Human host proteins in the soluble fraction of a sterile donor fecal filtrate

A sterile fecal filtrate is donor stool passed through filters that remove bacteria. It is tested as an alternative to full microbiota transplant for recurrent Clostridioides difficile infection, carrying soluble factors and phages but no live bacteria. The filtrate was resuspended in water and centrifuged, and the soluble fraction was analysed; only human host proteins are listed.

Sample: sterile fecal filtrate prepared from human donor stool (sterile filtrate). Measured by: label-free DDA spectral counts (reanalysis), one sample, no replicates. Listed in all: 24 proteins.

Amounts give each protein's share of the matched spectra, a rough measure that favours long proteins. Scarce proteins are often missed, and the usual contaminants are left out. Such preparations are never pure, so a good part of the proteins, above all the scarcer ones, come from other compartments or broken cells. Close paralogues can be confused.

gene	protein name	share (%)	usual location
SI	Sucrase-isomaltase, intestinal	13	apical cell membrane
MGAM	Maltase-glucoamylase	11	apical cell membrane
CDHR2	Cadherin-related family member 2	9.4	apical cell membrane and cell projection
FCGBP	IgGFc-binding protein	8.2	secreted
DPP4	Dipeptidyl peptidase 4	6.4	secreted and cell membrane
IGKC	Immunoglobulin kappa constant	4.8	secreted and cell membrane
SOD1	Superoxide dismutase [Cu-Zn]	4.8	cytoplasm and nucleus
ANPEP	Aminopeptidase N	3.9	cell membrane
SELENBP1	Methanethiol oxidase	3	nucleus and cytoplasm
SERPINA1	Alpha-1-antitrypsin	2.7	secreted and endoplasmic reticulum
P0DOX2	Immunoglobulin alpha-2 heavy chain	2.4	secreted and cell membrane
CST4	Cystatin-S	2.1	secreted
NAALADL1	Aminopeptidase NAALADL1	2.1	apical cell membrane
CEACAM5	Cell adhesion molecule CEACAM5	2.1	cell membrane and apical cell membrane
CLCA1	Calcium-activated chloride channel regulator 1	2.1	secreted and extracellular space
GAPDH	Glyceraldehyde-3-phosphate dehydrogenase	1.8	cytoplasm and cytosol
MEP1B	Meprin A subunit beta	1.5	cell membrane and secreted
MUC2	Mucin-2	1.5	secreted
IGHA1	Immunoglobulin heavy constant alpha 1	1.5	secreted and cell membrane
IGKV2D-28	Immunoglobulin kappa variable 2D-28	1.5	secreted and cell membrane
TMPRSS15	Enteropeptidase	1.2	membrane
CDHR5	Cadherin-related family member 5	0.91	apical cell membrane and cell projection
ADA	Adenosine deaminase	0.91	cell membrane and cell junction
PEPD	Xaa-Pro dipeptidase	0.91	

Brush-border hydrolases of the small intestine rank highest, including sucrase-isomaltase, maltase-glucoamylase, dipeptidyl peptidase 4 and aminopeptidase N, with the microvillar cadherin CDHR2; enteropeptidase and CDHR5 are also present. Immunoglobulin chains, mucus-associated FCGBP and MUC2, and salivary cystatin-S are also among the host proteins that pass through the sterilizing filter. Values are each protein's share of the human spectra, not absolute amounts.